**CHLRE_12g537800v5 – 60S ribosomal protein L7 in Chlamydomonas reinhardtii**

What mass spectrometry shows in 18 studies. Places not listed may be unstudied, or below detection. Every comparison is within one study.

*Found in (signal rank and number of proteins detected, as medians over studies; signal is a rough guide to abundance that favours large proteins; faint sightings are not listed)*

- cultured cells	#130 of 2400 (14 studies, middle half 94 to 160)

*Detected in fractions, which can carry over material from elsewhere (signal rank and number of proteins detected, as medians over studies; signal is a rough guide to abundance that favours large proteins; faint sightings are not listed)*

- cultured cells, nucleus	#72 of 460 (1 study)
- cultured cells, thylakoids	#220 of 2200 (1 study)
- cultured cells, extracellular vesicles	#180 of 1400 (1 study)
- cultured cells, membranes	#240 of 1800 (1 study)